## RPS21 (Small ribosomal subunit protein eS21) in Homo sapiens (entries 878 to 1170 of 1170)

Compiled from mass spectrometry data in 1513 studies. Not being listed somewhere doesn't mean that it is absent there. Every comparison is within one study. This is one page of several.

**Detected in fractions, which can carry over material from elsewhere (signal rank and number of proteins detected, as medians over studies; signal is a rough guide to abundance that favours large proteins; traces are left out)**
umbilical vein endothelial cells, mitochondria (Homo sapiens with Acinetobacter baumannii) [no. 210 of 2600 (1 study)]
HEK293T cells, gel filtration complex fractions [no. 170 of 1500 (1 study)]
U2OS cells, microtubule-enriched residue [no. 240 of 2800 (1 study)]
melanoma cells, 80S monosomes [no. 70 of 250 (1 study)]
HEK293 cells, cytosol [no. 270 of 3500 (1 study)]
HEK293 cells, extracellular vesicles [no. 130 of 770 (1 study)]
U937 cells, culture medium [no. 210 of 2100 (1 study)]
melanoma cells, 40S ribosomal subunits [no. 100 of 460 (1 study)]
U-87 MG cells, histones [no. 86 of 320 (1 study)]
SW1353 cells, ribosomes [no. 93 of 360 (1 study)]
MDA-MB-231 cells, cytosol [no. 330 of 4200 (1 study)]
SW480 cells, culture medium [no. 360 of 5100 (1 study)]
HEK293 cells, soluble fraction [no. 330 of 4300 (1 study)]
kidney organoids, cellular fraction [no. 330 of 4100 (1 study)]
Capan-2 cells, culture medium [no. 130 of 560 (1 study)]
tumoroids, culture medium [no. 150 of 760 (1 study)]
umbilical vein endothelial cells, mitochondria [no. 300 of 2900 (1 study)]
BLaER1 cells, chromatin [no. 380 of 4800 (1 study)]
KG-1a cells, SMA-resistant membranes [no. 290 of 2700 (1 study)]
OE21 cells, culture medium [no. 200 of 1200 (1 study)]
HD-MB03 cells, nucleus [no. 270 of 2200 (1 study)]
engineered vascular tissue, ECM-enriched extract (guanidine) [no. 540 of 7800 (1 study)]
HepG2 cells, culture medium [no. 210 of 1100 (1 study)]
foreskin fibroblasts, cytoplasm [no. 480 of 5900 (1 study)]
HEK293F cells, nucleus [no. 460 of 5100 (1 study)]
activated naive B cells, cytoplasm [no. 150 of 560 (1 study)]
HaCaT cells, culture medium [no. 230 of 1300 (1 study)]
HepaRG cells, culture medium [no. 160 of 640 (1 study)]
pancreatic ductal adenocarcinoma cells, secretome [no. 370 of 3100 (1 study)]
MIA PaCa-2 cells, membranes [no. 320 of 2300 (1 study)]
engineered vascular tissue, soluble extract [no. 610 of 8100 (1 study)]
colorectal cancer cell lines, culture medium [no. 450 of 4100 (1 study)]
lung cancer cell lines, culture medium [no. 460 of 4100 (1 study)]
Jurkat cells, extracellular vesicles [no. 480 of 4600 (1 study)]
apoptotic bodies, extracellular vesicles [no. 350 of 2200 (1 study)]
HEK293T cells, mitochondria [no. 400 of 2800 (1 study)]
HEK293 cells, culture medium [no. 390 of 2500 (1 study)]
RPE1 cells, DNA-protein cross-links [no. 360 of 2200 (1 study)]
HEK293 cells, mitochondria [no. 580 of 5600 (4 studies, 320 to 1200)]
BxPC-3 cells, culture medium [no. 400 of 2600 (1 study)]
pancreatic cancer cell lines, culture medium [no. 510 of 4100 (1 study)]
appendix, lysosome-enriched fraction [no. 380 of 2100 (1 study)]
HL-60 cells, nucleus [no. 330 of 1600 (2 studies, 300 to 350)]
LS1034 cells, culture medium [no. 630 of 5700 (1 study)]
PANC-1 cells, culture medium [no. 450 of 2800 (1 study)]
THP-1 cells, culture medium [no. 380 of 2000 (1 study)]
MDS-L cells, nucleus [no. 430 of 2400 (1 study)]
16HBE14o- cells, microvesicles (Homo sapiens with Mycobacteroides abscessus) [no. 600 of 4500 (1 study)]
MIA PaCa-2 cells, culture medium [no. 450 of 2500 (1 study)]
kidney organoids, extracellular matrix [no. 540 of 3500 (1 study)]
Caco-2 cells, culture medium [no. 420 of 2000 (1 study)]
HEK293 cells, chromatin [no. 630 of 4500 (1 study)]
Jurkat cells, nucleus [no. 410 of 1900 (1 study)]
MEG-01 cells, secretome [no. 460 of 2300 (1 study)]
HUVEC, extracellular matrix deposit [no. 400 of 1700 (1 study)]
colorectal cancer organoids, culture medium [no. 590 of 3700 (1 study)]
HS-5 cells, culture medium [no. 430 of 1900 (1 study)]
16HBE14o- cells, microvesicles [no. 610 of 3800 (1 study)]
hippocampus, RIPA buffer extract [no. 640 of 4200 (1 study)]
breast cancer cell lines, culture medium [no. 380 of 1500 (1 study)]
fibroblasts, mitochondria-enriched membranes [no. 560 of 3100 (1 study)]
U2OS cells, nucleus [no. 490 of 2300 (2 studies, 130 to 850)]
HAP1 cells, mitochondria [no. 540 of 2700 (1 study)]
HEK293 cells, nucleus [no. 360 of 1200 (1 study)]
BEAS-2B cells, cytoplasm [no. 650 of 3800 (1 study)]
myotubes, culture medium [no. 520 of 2500 (1 study)]
cancer-associated fibroblasts, culture medium [no. 680 of 4100 (1 study)]
NBL-S cells, plasma membrane [no. 750 of 4800 (1 study)]
HCT116 cells, nucleus [no. 590 of 2900 (2 studies, 580 to 610)]
HCT116 cells, cytoplasm [no. 610 of 3000 (2 studies, 420 to 800)]
K562 cells, mitochondria insoluble fraction [no. 580 of 2700 (1 study)]
liver, microsomes [no. 690 of 3800 (1 study)]
NGP cells, plasma membrane [no. 830 of 5500 (1 study)]
HEK293T cells, extracellular vesicles [no. 650 of 3400 (2 studies, 550 to 750)]
iPSC-derived astrocytes, extracellular vesicles (Homo sapiens with JC polyomavirus) [no. 690 of 3600 (1 study)]
cerebral cortex, microvessels [no. 910 of 6100 (1 study)]
HCT116 cells, membranes [no. 740 of 3800 (1 study)]
SH-SY5Y cells, plasma membrane [no. 830 of 4600 (1 study)]
HNSCC cell lines, culture medium [no. 670 of 3000 (1 study)]
substantia nigra, neuromelanin granules [no. 520 of 1800 (1 study)]
glioblastoma cells, culture medium [no. 610 of 2400 (1 study)]
IMR-5 cells, plasma membrane [no. 840 of 4500 (1 study)]
U2OS cells, mitochondria-enriched membranes [no. 780 of 3900 (1 study)]
MDA-MB-231 cells, nucleus [no. 850 of 4600 (1 study)]
fibroblasts, organelles (Homo sapiens with Murine respirovirus) [no. 1000 of 6700 (1 study)]
fibroblasts, organelles [no. 1000 of 6700 (1 study)]
pancreatic stellate cells, culture medium [no. 600 of 2100 (1 study)]
C-33 A cells, cytoplasm [no. 640 of 2300 (1 study)]
dental pulp stem cells, culture medium [no. 650 of 2300 (1 study)]
vascular smooth muscle cells, extracellular vesicles [no. 840 of 3900 (1 study)]
iPSC-derived astrocytes, extracellular vesicles [no. 820 of 3600 (1 study)]
LoVo cells, culture medium [no. 630 of 2100 (1 study)]
rhabdomyosarcoma cells, membranes [no. 940 of 4500 (1 study)]
KBM-7 cells, chromatin [no. 800 of 3200 (1 study)]
retina, lysis buffer extract [no. 950 of 4400 (1 study)]
NB-EBC1 cells, plasma membrane [no. 1000 of 5000 (1 study)]
induced pluripotent stem cells, mitochondria-enriched membranes [no. 840 of 3300 (1 study)]
neuroblastoma xenograft, plasma membrane [no. 950 of 4300 (1 study)]
fibroblasts, nucleus [no. 1200 of 6600 (1 study)]
fibroblasts, nucleus (Homo sapiens with Murine respirovirus) [no. 1300 of 6600 (1 study)]
H1299 cells, nuclear inclusions [no. 960 of 3300 (1 study)]
liver, low-speed pellet [no. 1000 of 3600 (1 study)]
SK-N-BE(2)-C cells, plasma membrane [no. 1200 of 4900 (1 study)]
HBEC34-KT cells, culture medium [no. 1200 of 5000 (1 study)]
ASC52telo cells, extracellular vesicles [no. 1100 of 3700 (1 study)]
foreskin fibroblasts, nucleus [no. 1300 of 4500 (1 study)]
HEK293T cells, microsomes [no. 1700 of 6400 (1 study)]
K562 cells, NP-40-soluble fraction [no. 1600 of 5400 (1 study)]

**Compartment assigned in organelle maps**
ribosome [Flp-In 293 cells, U2OS cells, SGBS adipocytes, THP-1 cells, iNeurons, CFBE41o- cells]

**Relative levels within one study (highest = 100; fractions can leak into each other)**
SIG-M5 cells 100, SET-2 cells 99, SD-1 cells 97, OCI-AML2 cells 91, down to ME-1 cells 42
fractions of trophectoderm stem cells: whole 100, extracellular vesicles 30, nanovesicles 4
adipocytes 100, white adipose tissue 33, stromal vascular fraction 28
PANC-1 cells 100, HPAC cells 67, MIA PaCa-2 cells 46, Panc 10.05 cells 14, down to AsPC-1 cells 8
pancreatic stellate cells 100, PANC-1 cells 17, PANC-1 and stellate cell co-culture 16
pancreatic stellate cells 100, PANC-1 and stellate cell co-culture 51, PANC-1 cells 43
bone marrow reticulocytes 100, reticulocytes 88
fractions of HEK293T cells: microsomes 100, whole 43, SEC61b-positive ER membrane vesicles 33
fractions of MDA-MB-231 cells: blebbisomes 100, large extracellular vesicles 52, motile vesicles 37, small extracellular vesicles 19

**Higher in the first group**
vemurafenib (24 h) vs untreated, in human A375 melanoma cells: 1.7× (n=3)
riboflavin-deficient vs 1 µM riboflavin medium, 144 h, in human A375 melanoma cells: 2× (n=5)
3D culture vs 2D adherent culture, control shGFP cells, in human A673 Ewing sarcoma cells: 1.3× (n=3)
EBV infection (2 days) vs uninfected, in primary B cells isolated from human peripheral blood and cultured: 1.3× (n=3)
EBV infection (4 days) vs uninfected, in primary B cells isolated from human peripheral blood and cultured: 1.4× (n=3)
EBV infection (7 days) vs uninfected, in primary B cells isolated from human peripheral blood and cultured: 1.3× (n=3)
RS-35d (20 µM, 24 h) vs DMSO vehicle, in human BxPC-3 pancreatic ductal adenocarcinoma cells: 1.8× (n=3)
SARS-CoV-2 infection (24 h) vs mock, in human Calu-3 cells: 1.3× (n=3)
hESC-macrophage engraftment vs no macrophages, day 3, in engineered cardiac microtissues from human embryonic stem cell-derived cardiomyocytes and fibroblasts: 1.5× (n=7)
CSC-enriched spheroids in serum-free 3D culture vs adherent parental cells in serum-containing medium, in human HCT116 colorectal cancer cells: 3.4× (n=3)
stimulation (anti-CD3/CD28, IL-12, IL-18, 18 h) vs IL-2 only, in IL-2 expanded human MAIT cells isolated from blood and cultured: 1.6× (n=4)
formalin-fixed paraffin-embedded vs fresh frozen preservation, in WHO grade I meningioma tumour tissue from patients: 2.9× (n=8)
wild-type COX4I1 cDNA vs empty vector, in mitochondria isolated from COX4I1-knockout human MOLM-13 leukemia cells: 1.8× (n=3)
psoriatic lesional skin vs healthy skin, in skin biopsies of human volunteers and psoriasis patients: 1.5× (n=5)
fibroid vs myometrium, in uterine fibroid tissue from women undergoing surgery vs uterine myometrium tissue from women undergoing surgery for uterine fibroids: 1.3× (n=39)

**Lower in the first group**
actinomycin D + nutlin-3a vs untreated, in human A549 lung carcinoma cells (lysate): 3× (n=3)
RTCB knockout vs non-targeting control, both pre-treated with interferon alpha, in human A549 lung adenocarcinoma cells pre-treated with interferon alpha: 1.6× (n=4)
osteogenic induction for 14 days vs growth medium (day 0), mock control cells, in human ASC/TERT1 adipose-derived mesenchymal stem cells carrying an empty vector: 1.6× (n=3)
prototypic OROV BeAn infection vs mock, in brain organoids derived from human induced pluripotent stem cells: 2.8× (n=3)
novel reassortant OROV infection vs mock, in brain organoids derived from human induced pluripotent stem cells: 2.4× (n=3)
day 25 vs day 0 of differentiation, in human cerebral organoids derived from stem cells: 1.5× (n=4)
day 43 vs day 0 of differentiation, in human cerebral organoids derived from stem cells: 1.4× (n=4)
day 70 vs day 0 of differentiation, in human cerebral organoids derived from stem cells: 1.7× (n=4)
day 120 vs day 0 of differentiation, in human cerebral organoids derived from stem cells: 1.8× (n=4)
neurons vs neural progenitor cells, in cortical neurons differentiated from human induced pluripotent stem cells vs neural progenitor cells differentiated from human induced pluripotent stem cells: 1.7× (n=6)
STM METTL3 inhibitor vs DMSO, in cultured human cells: 1.3× (n=4)
14 days of differentiation (PBS) vs undifferentiated, in human neural stem cells differentiated in culture for 14 days vs human neural stem cells in culture: 2.4× (n=3)
30 days of differentiation vs undifferentiated stem cells, in human neocortex-derived neuroepithelial stem cell cultures: 2.1× (n=3)
60 days of differentiation vs undifferentiated stem cells, in human neocortex-derived neuroepithelial stem cell cultures: 1.8× (n=3)
90 days of differentiation vs undifferentiated stem cells, in human neocortex-derived neuroepithelial stem cell cultures: 2× (n=3)
120 days of differentiation vs undifferentiated stem cells, in human neocortex-derived neuroepithelial stem cell cultures: 2× (n=2)
embryoid body differentiation vs undifferentiated stem cells, in embryoid bodies differentiated from human H9 embryonic stem cells vs human H9 embryonic stem cells: 1.3× (n=3)
embryoid body differentiation vs undifferentiated stem cells, in embryoid bodies differentiated from human HS980 embryonic stem cells vs human HS980 embryonic stem cells: 1.3× (n=3)
neoplastic parenchyma vs histologically healthy acinar parenchyma, in microdissected parenchymal regions of pancreas from pancreatic ductal adenocarcinoma patients: 2.7× (n=9)
HSV-1 RF (3 h) vs mock, in nuclear fraction of primary human foreskin fibroblasts: 1.5× (n=3)
HSV-1 infection 72 h vs 0 h, in human gingival fibroblasts cultured in vitro: 1.6× (n=3)
heat shock vs control, in crude chromatin fraction of human HEK293 cells: 2.3× (n=3)
hypoxia (1% O2, 1 week) vs normoxia (21% O2), in human HEK293 wild-type cells: 1.8× (n=3)
chronic heat stress 39 °C for 4 days vs 37 °C, Hsp90α knockout, in human HEK293T cells: 1.5× (n=3)
NDUFA8 knockout vs wild type, in human HEK293T cells: 1.6× (n=3)
MG132 vs DMSO in cysteine-free medium, in human HEK293T cells: 1.7× (n=4)
day 11 vs day 7 of culture, in human hematopoietic stem cells cultured ex vivo: 1.9× (n=4)
day 12 of hepatogenic differentiation vs day 0 undifferentiated, in human induced pluripotent stem cells undergoing hepatogenic differentiation: 2.8× (n=4)
day 12 of HC3X differentiation vs day 0 undifferentiated, in human induced pluripotent stem cells undergoing hepatogenic differentiation: 3.4× (n=4)
day 20 of HC3X differentiation vs day 0 undifferentiated, in human induced pluripotent stem cells undergoing hepatogenic differentiation: 4.1× (n=4)
serum-free substitute vs fetal bovine serum at seeding, 3 weeks culture, in 3D spheroids of primary human hepatocytes: 1.6× (n=4)
miR-940 overexpression vs control pre-miR transfection, in human HT-1080 fibrosarcoma cells: 1.8× (n=4)
ionizing radiation-induced senescence vs proliferating cells, in human hTERT RPE-1 retinal pigment epithelial cells: 1.7× (n=4)
poliovirus (3 h) vs mock, in polysomes isolated from human Huh7 cells: 2.5× (n=3)
poliovirus (4 h) vs mock, in polysomes isolated from human Huh7 cells: 2.1× (n=3)
day 7 vs day 0 of differentiation, in human imBMEP-A immortalized bone marrow erythroid progenitor cells: 1.6× (n=8)
induced hepatocytes vs iPSCs, both control, in induced hepatocytes differentiated from human iPSCs in culture vs human induced pluripotent stem cells: 1.6× (n=5)
Ngn2-induced neurons (18 days) vs hiPSCs, in human hiPSC-derived Ngn2-induced neurons vs human hiPSCs: 3.9× (n=2)
day 2 vs day 0 of neuronal differentiation, in H9 human embryonic stem cells differentiating into induced neurons by NGN2 induction: 1.3× (n=2)
day 4 vs day 0 of neuronal differentiation, in H9 human embryonic stem cells differentiating into induced neurons by NGN2 induction: 1.6× (n=2)
day 6 vs day 0 of neuronal differentiation, in H9 human embryonic stem cells differentiating into induced neurons by NGN2 induction: 1.8× (n=2)
day 10 vs day 0 of neuronal differentiation, in H9 human embryonic stem cells differentiating into induced neurons by NGN2 induction: 1.4× (n=2)
day 12 vs day 0 of neuronal differentiation, in H9 human embryonic stem cells differentiating into induced neurons by NGN2 induction: 1.7× (n=2)
9 days of differentiation vs undifferentiated iPSCs, in human iPSC-derived NGN2-induced glial-free excitatory neurons (igNeurons) differentiated from iPSCs: 2.3× (n=3)
day 40 neurons vs undifferentiated iPSCs, in human iPSC-derived NGN2-induced glial-free excitatory neurons (igNeurons) differentiated from iPSCs: 2.6× (n=3)
day 7 of neuronal induction vs undifferentiated iPSCs, in human iPSC-derived cells carrying doxycycline-inducible NGN2, cultured feeder-free: 2.6× (n=3)
day 14 of neuronal induction vs undifferentiated iPSCs, in human iPSC-derived cells carrying doxycycline-inducible NGN2, cultured feeder-free: 3.7× (n=3)
day 60 vs day 5 of maturation, cTnC D65A mutant, in human iPSC-derived cardiomyocytes: 3.4× (n=3)
day 17 of differentiation vs day 0, in human induced pluripotent stem cells differentiated into keratinocytes in culture: 1.7× (n=5)
day 3 of neuronal differentiation vs undifferentiated iPSCs, in human KOLF2.1J iPSCs differentiated into neurons in culture: 1.7× (n=5)
day 7 of neuronal differentiation vs undifferentiated iPSCs, in human KOLF2.1J iPSCs differentiated into neurons in culture: 2.7× (n=5)
day 10 of neuronal differentiation vs undifferentiated iPSCs, in human KOLF2.1J iPSCs differentiated into neurons in culture: 2.5× (n=5)
day 14 of neuronal differentiation vs undifferentiated iPSCs, in human KOLF2.1J iPSCs differentiated into neurons in culture: 2.4× (n=5); this study has 2 more such comparisons
day 3 vs day 0 of doxycycline-induced NGN3 differentiation, in human NGN3-inducible iPSC-derived neurons (NGN3m line) differentiated in culture: 1.6× (n=3)
day 5 vs day 0 of doxycycline-induced NGN3 differentiation, in human NGN3-inducible iPSC-derived neurons (NGN3m line) differentiated in culture: 3× (n=3)
day 5 vs day 3 of doxycycline-induced NGN3 differentiation, in human NGN3-inducible iPSC-derived neurons (NGN3m line) differentiated in culture: 1.9× (n=3)
HSV-1 (MOI 0.1, 5 days) vs mock infection, in human iPSC-derived (KOLF2.1J) neurons differentiated for 21 days: 1.6× (n=3)
HSV-1 (MOI 1, 5 days) vs mock infection, in human iPSC-derived (KOLF2.1J) neurons differentiated for 21 days: 2.5× (n=3)
HSV-1 (MOI 5, 5 days) vs mock infection, in human iPSC-derived (KOLF2.1J) neurons differentiated for 21 days: 2.3× (n=3)
day 7 of differentiation vs day 0 iPSCs, in human Ff-I01 iPSCs differentiated into hepatocyte-like cells in 2D culture: 1.9× (n=3)
day 11 of differentiation vs day 0 iPSCs, in human Ff-I01 iPSCs differentiated into hepatocyte-like cells in 2D culture: 1.4× (n=3)
day 13 of differentiation vs day 0 iPSCs, in human Ff-I01 iPSCs differentiated into hepatocyte-like cells in 2D culture: 1.5× (n=3)
PMA vs untreated, in SNORD91A-inactivated cells, in human K562 cells with SNORD91A gene inactivated: 1.6× (n=4)
differentiation day 4 (96 h) vs proliferating myoblasts (day -1), in immortalized human KM155C25 skeletal muscle satellite cells: 1.3× (n=3)
compound T (48 h) vs DMSO, in human LNCaP cells: 1.6× (n=3)
co-culture with neural progenitor cells vs spheroids alone, in human MCF-7 breast cancer cells FACS-sorted from 3D spheroids: 2.2× (n=4)
STARD7 shRNA knockdown vs control shRNA, in human MCF7 breast cancer cells: 1.7× (n=3)
palbociclib (7 days) vs DMSO, in serum-containing medium, in human MDA-MB-231 breast cancer cells: 1.7× (n=2)
palbociclib (7 days) vs DMSO, serum-free medium for the last 24 h, in human MDA-MB-231 breast cancer cells: 1.4× (n=3)
doxycycline-induced EWSR1-FLI1 knockdown vs untreated, in human MHH-ES-1 Ewing sarcoma cells with doxycycline-inducible EWSR1-FLI1 shRNA: 1.7× (n=3)
3D neurosphere culture vs 2D monolayer culture, in iPSC-derived neural stem cells from human donors: 1.5× (n=5)
day 21 neural stem cells vs day 0 iPSCs, in 3D neural stem cell spheroids derived from human SBAD2 iPSCs by neural induction vs human SBAD2 induced pluripotent stem cells: 1.6× (n=5)
pancreatic ductal adenocarcinoma vs normal, in formalin-fixed paraffin-embedded pancreas tissue from people: 3.2× (n=9)
500 nM brequinar (7 days) vs DMSO, in human PaTu-8902 pancreatic cancer cells: 1.5× (n=3)
5 uM brequinar (7 days) vs DMSO, in human PaTu-8902 pancreatic cancer cells: 2.2× (n=3)
5 uM brequinar (24 h) vs DMSO, in human PaTu-8988T pancreatic cancer cells: 1.4× (n=3)
day 3 vs day 0 of neuronal induction, 2D culture, in human ReNcell neural stem cells differentiated into neurons: 2× (n=2)
day 8 vs day 0 of neuronal induction, 2D culture, in human ReNcell neural stem cells differentiated into neurons: 2.4× (n=2)
day 18 vs day 0 of neuronal induction, 2D culture, in human ReNcell neural stem cells differentiated into neurons: 2.4× (n=2)
day 8 vs day 0 of neuronal induction, 3D culture, in human ReNcell neural stem cells differentiated into neurons: 1.6× (n=2)
day 18 vs day 0 of neuronal induction, 3D culture, in human ReNcell neural stem cells differentiated into neurons: 2.6× (n=2)
palbociclib 6 days vs 2 days, in human RPE1 cells arrested in G1 with palbociclib: 1.3× (n=3)
retinoic acid (7 days) vs vehicle, in human SH-SY5Y neuroblastoma cells: 1.7× (n=3)
retinoic acid in 10% FBS for 6 days vs undifferentiated, in human SH-SY5Y neuroblastoma cells: 1.9× (n=3)
retinoic acid then retinoic acid plus TPA in 10% FBS for 6 days vs undifferentiated, in human SH-SY5Y neuroblastoma cells: 1.7× (n=3)
retinoic acid in 3% FBS for 6 days vs undifferentiated, in human SH-SY5Y neuroblastoma cells: 1.7× (n=3)
2 days after wounding vs 1 day after wounding, in full-thickness skin biopsies from leg wounds of healthy older adults: 1.4× (n=14)
8 days vs 0 min of differentiation, in human pluripotent stem cells differentiating into cerebral organoids: 1.4× (n=4)
oxaliplatin vs untreated, both with scramble siRNA, in human SW620 colorectal cancer cells: 3.2× (n=3)
oxaliplatin vs untreated, both with OGT knockdown, in human SW620 colorectal cancer cells: 2.6× (n=3)
Pladienolide B (1.5 nM, 48 h) vs untreated, in human SW620 colorectal adenocarcinoma cells: 1.3× (n=3)
PMA-differentiated M0 macrophages vs undifferentiated THP-1 monocytes, in PMA-differentiated human THP-1 macrophages vs human THP-1 cells: 1.5× (n=3)
DON vs untreated, in human U1 promonocytic cells latently infected with HIV-1: 1.7× (n=3)
DON plus prostratin vs untreated, in human U1 promonocytic cells latently infected with HIV-1: 1.7× (n=3)
DON vs untreated, in human U937 promonocytic cells: 1.6× (n=3)
DON plus prostratin vs untreated, in human U937 promonocytic cells: 1.4× (n=3)
TA shRNA knockdown vs wild type (10 days), in human WaGa Merkel cell carcinoma cells: 1.8× (n=3)

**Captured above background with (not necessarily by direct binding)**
RPS3 pull-down vs control pull-down, in pull-downs from cultured human cells: quantified only in RPS3 (n=3)
RPS3 pull-down vs control pull-down, both with PR20 treatment, in pull-downs from cultured human cells: quantified only in RPS3 + PR20 (n=3)
RP11-433J24.5 microprotein pull-down vs FLAG control, in anti-FLAG pull-downs from human cells expressing FLAG-tagged constructs: quantified only in RP11-433J24.5 bait (n=3)
1 µM EdU vs no EdU, in EdU-labelled chromatin pull-downs from human cultured cells: quantified only in 1 µM EdU (n=3)
GFP-TAF2-IDR pull-down vs control pull-down, in anti-GFP pull-downs from human cultured cells: 3.8× (n=4)
anti-FLAG (FLAG-TCF7L1) pull-down vs IgG control, in chromatin immunoprecipitates from doxycycline-induced human H9-TCF7L1 embryonic stem cells: quantified only in FLAG-TCF7L1 (n=3)
ZCCHC4-GFP pull-down vs GFP alone, in anti-GFP pull-downs from human HEK293 cells expressing ZCCHC4-GFP vs anti-GFP pull-downs from human HEK293 cells expressing GFP: 2.8× (n=6)
wild-type FUBI-eS30-StHA pull-down vs HASt-GFP pull-down, in StrepTactin pull-downs from human HEK293 Flp-In T-REx cells: 5.3× (n=3)
G73,74A FUBI-eS30-StHA pull-down vs HASt-GFP pull-down, in StrepTactin pull-downs from human HEK293 Flp-In T-REx cells: 3.3× (n=3)
G74V FUBI-eS30-StHA pull-down vs HASt-GFP pull-down, in StrepTactin pull-downs from human HEK293 Flp-In T-REx cells: 3.9× (n=3)
COX4-FLAG pull-down vs untagged control, in anti-FLAG pull-downs from human HEK293 cells: 4.8× (n=3)
anti-ADAR1 IP vs IgG IP, in anti-ADAR1 pull-downs from human Flp-In T-REx 293 cells vs anti-IgG pull-downs from human Flp-In T-REx 293 cells: quantified only in ADAR1 IP (n=6)
anti-CCT3 IP vs mock IgG IP, cytoplasmic fraction, in pull-downs from the cytoplasmic fraction of DSP-crosslinked human HEK293-F cells: 2.3× (n=4)
Strep-Nsp8 (with Nsp7) pull-down vs mock-transfected control pull-down, in Strep pull-downs from human HEK293T cells: 6.2× (n=3)
LCA5 pull-down vs RAF1 control pull-down, in TTC30A/B double knockout cells, in Strep/FLAG-tag pull-downs from human HEK293T cells: 4× (n=4)
EGFP-RBM10 pull-down vs EGFP alone, both untreated, in anti-GFP pull-downs from human HEK293T cells expressing EGFP-RBM10 vs anti-GFP pull-downs from human HEK293T cells expressing EGFP: quantified only in RBM10 untreated (n=3)
alk-16 labelling vs DMSO, both hydroxylamine eluted, in click chemistry streptavidin pull-downs (hydroxylamine eluted) from human HEK293T cells: quantified only in alk-16 (n=3)
HA-PRRC2B long pull-down vs HA-mCherry control, in anti-HA pull-downs from human HEK293T cells transiently expressing HA-tagged proteins: 9.3× (n=4)
HA-PRRC2B short pull-down vs HA-mCherry control, in anti-HA pull-downs from human HEK293T cells transiently expressing HA-tagged proteins: 5× (n=4)
RPL19-9xFLAG pull-down vs parental HEK293T pull-down, in anti-FLAG pull-downs from human HEK293T cells: 2.3× (n=4)
RPL28-9xFLAG pull-down vs parental HEK293T pull-down, in anti-FLAG pull-downs from human HEK293T cells: 2.3× (n=4)
RPS18-9xFLAG pull-down vs parental HEK293T pull-down, in anti-FLAG pull-downs from human HEK293T cells: 2.3× (n=4)
VPS72 antibody IP vs GFP antibody IP, in native mononucleosome chromatin immunoprecipitates from human HEK293T cells: 4.9× (n=2)
EVI1 pull-down vs IgG control, in anti-EVI1 RIME pull-downs from human HNT34 cells: quantified only in EVI1 pull-down (n=2)
HA-tagged IGF2BP2 pull-down vs empty-vector control pull-down, mock-infected, in anti-HA pull-downs from human Huh7.5 hepatoma cells: quantified only in IGF2BP2 mock (n=5)
probe BG135 pull-down vs control beads, in streptavidin bead pull-downs from lysate of human INA-6 myeloma cells: 2.4× (n=3)
probe BG137 pull-down vs control beads, in streptavidin bead pull-downs from lysate of human INA-6 myeloma cells: 5.5× (n=3)
probe BG138 pull-down vs control beads, in streptavidin bead pull-downs from lysate of human INA-6 myeloma cells: 2.2× (n=3)
His6-Max pull-down vs His6-GFP control pull-down, in His6-tagged bait pull-downs on m-IMAC columns from human MCF-7 cell lysate: 3.4× (n=3, technical repeats)
5' cap0 dsRNA vs 5' hydroxyl dsRNA, in nucleic acid affinity pull-downs from lysates of human THP-1 cells: 17× (n=4)
PARP1-GFP pull-down vs GFP alone, unirradiated, in anti-GFP pull-downs from human U2OS (FRT) cells expressing GFP-tagged proteins: 3.5× (n=4)
APEX2-ULK1-K46I vs APEX2 alone, both tethered to mitochondria, in APEX2 proximity-labelling streptavidin pull-downs from human U2OS Flp-In T-REx cells expressing mitochondria-anchored FRB-FIS1: 3× (n=3)
EVI1 pull-down vs IgG control, in anti-EVI1 RIME pull-downs from human UCSD/AML1 cells: quantified only in EVI1 pull-down (n=2)

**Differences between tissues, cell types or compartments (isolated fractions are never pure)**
embryonal carcinoma cells vs foreskin fibroblasts, in Homo sapiens: 1.5× higher (n=3)
late vs early endosomes, infected without amphotericin B, in Homo sapiens A549 cells: 1.9× lower (n=3)
primary adipocytes vs stromal vascular fraction, in Homo sapiens: 2.9× higher (n=7)
heparin cation exchange peak vs protein extract, in guanidine-HCl extracts of thoracic aortic aneurysm tissue from patients: 4.4× lower (n=4)
CAF secretome vs colorectal cancer cell secretome, in Homo sapiens culture medium: 1.4× lower (n=9)
nucleus vs cytosol, resting cells, in Homo sapiens CD4+ T cells: 3× lower (n=3)
membrane/organelle fraction vs cytosol, resting cells, in Homo sapiens CD4+ T cells: 2.4× lower (n=3)
nucleus vs cytoplasm in mock-infected cells, in Homo sapiens cultured cells: 2.2× higher (n=4)
embryonic stem cells vs foreskin fibroblasts, in Homo sapiens: 1.8× higher (n=3)
nuclear vs cytoplasmic fraction, mock-infected, in Homo sapiens foreskin fibroblasts: 2.6× lower (n=3)
nuclear fraction vs cytoplasmic fraction, in Homo sapiens HEK293F cells: 2.4× lower (n=4)
microsomes vs cell lysate, in human HEK293T cells expressing cleavable epitope-tagged SEC61b: 2.1× higher (n=3)
30,000 g pellet vs 10,000 g pellet, in extracellular vesicles from conditioned medium of human Jurkat cells: 1.8× lower (n=3)
100,000 g pellet vs 10,000 g pellet, in extracellular vesicles from conditioned medium of human Jurkat cells: 2.8× lower (n=3)
low-density vs normal-density neutrophils, both after surgery, in Homo sapiens: quantified only in post-op LDN (n=4)
islets vs exocrine tissue, non-pregnant, in Homo sapiens: 2.7× lower (n=6)
skull vs pelvis, in Homo sapiens: 1.8× lower (n=15)
small membrane-bound remnants vs cell lysate, in human SW480 colorectal cancer cells: 2× lower (n=3)
small membrane-bound remnants vs cell lysate, in human SW620 colorectal cancer cells: 2× lower (n=3)
extruded nanovesicles vs whole cell lysate, in Homo sapiens trophectoderm stem cells: 26× lower (n=5)
extracellular vesicles vs whole cell lysate, in Homo sapiens trophectoderm stem cells: 3.1× lower (n=6)

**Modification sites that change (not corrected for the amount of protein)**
K74 acetylation (P63220): KANSL2 knockout vs wild type, in human JJN3 multiple myeloma cells: 1.3× higher (n=4)
K81 acetylation (P63220): KANSL2 knockout vs wild type, in human JJN3 multiple myeloma cells: 1.5× higher (n=4)
S18 phosphorylation (P63220): USP7 inhibitor (2 h) vs untreated, in human retinal pigment epithelial cells: 1.8× higher (n=3)
S18 phosphorylation (P63220): USP7 inhibitor (4 h) vs untreated, in human retinal pigment epithelial cells: 2× higher (n=2)
S18 phosphorylation (P63220): okadaic acid vs untreated, in human retinal pigment epithelial cells: 4.1× higher (n=3)
S65 phosphorylation (P63220): lapatinib (24 h) vs DMSO, in human OE19 oesophageal adenocarcinoma cells: 6.1× lower (n=3)
S65 phosphorylation (P63220): brigatinib (2.5 µM, 1 h) vs untreated, in human OVCAR-8 ovarian cancer cells: 2.3× lower (n=3)
S65 phosphorylation (P63220): brigatinib (2.5 µM, 24 h) vs untreated, in human OVCAR-8 ovarian cancer cells: 2.7× lower (n=3)
Y53 phosphorylation (P63220): regorafenib, selumetinib, vemurafenib and GDC-0994 combination vs vehicle, in human SW620 colorectal carcinoma cells: 3.3× lower (n=2)